**Levodopa**

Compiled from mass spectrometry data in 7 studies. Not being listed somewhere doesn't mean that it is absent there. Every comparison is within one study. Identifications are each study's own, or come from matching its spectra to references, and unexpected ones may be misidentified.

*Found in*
- whole body (Drosophila melanogaster); 2 studies
- head (Drosophila melanogaster); 1 study
- larva (Duponchelia fovealis with Beauveria bassiana); 1 study
- glioma stem cells (Homo sapiens); 1 study
- liver (Mus musculus); 1 study
- kidney (Mus musculus); 1 study
- adult female worms (Schistosoma mansoni); 1 study

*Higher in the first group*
- ascorbate vs no ascorbate (24 h) — unpaired adult female Schistosoma mansoni worms cultured in vitro — 14× (n=5)
- high-fat diet (cornmeal + 15% coconut oil) vs non-fat cornmeal diet — heads of adult Drosophila melanogaster flies — 3.5× (n=24)
- nephron progenitor Tsc1 knockout vs wild type, both vehicle — kidneys of newborn (P0) mice — 2.2× (n=7)

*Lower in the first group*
- high-fat diet vs chow diet — liver of adult male C57BL/6 mice — 2.3× (n=4)
- tyrosine-depleted vs complete holidic medium, both with 40% total amino acids — whole bodies of adult female Canton-S Drosophila melanogaster — 5.1× (n=6)
- tyrosine-depleted vs complete holidic medium, both with 100% total amino acids — whole bodies of adult female Canton-S Drosophila melanogaster — 1.6× (n=5)